# Ep – Peroxidase in Glycine max

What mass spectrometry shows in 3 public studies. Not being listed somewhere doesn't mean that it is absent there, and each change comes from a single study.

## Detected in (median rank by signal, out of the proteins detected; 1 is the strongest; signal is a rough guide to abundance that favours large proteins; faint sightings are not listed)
seed  #200 of 3500 (1 study)
miso (microbial community with Glycine max)  #280 of 1200 (1 study)
alternative protein food  #2000 of 4300 (1 study)